## H(+)-exporting diphosphatase (PF3D7_1235200), Plasmodium falciparum

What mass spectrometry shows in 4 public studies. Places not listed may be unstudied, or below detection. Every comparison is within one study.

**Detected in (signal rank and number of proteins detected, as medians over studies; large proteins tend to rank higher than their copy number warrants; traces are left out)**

gametocytes: rank 1200 of 4300 (1 study)
cultured cells (Plasmodium falciparum with Homo sapiens): rank 1300 of 2500 (1 study)
cultured cells: rank 2000 of 3800 (2 studies, 1900 to 2100)

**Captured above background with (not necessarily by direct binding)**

PhIL1-BirA-GFP with biotin vs wild-type 3D7 with biotin [streptavidin pull-downs from Plasmodium falciparum PfPhIL1-BirA-GFP blood-stage parasites vs streptavidin pull-downs from Plasmodium falciparum 3D7 blood-stage parasites]: 4.5x (n=2)
PhIL1-BirA-GFP with biotin vs wild-type 3D7 with biotin [streptavidin pull-downs from Plasmodium falciparum PfPhIL1-BirA-GFP blood-stage parasites, biotinylated peptide eluate vs streptavidin pull-downs from Plasmodium falciparum 3D7 blood-stage parasites, biotinylated peptide eluate]: 11x (n=2)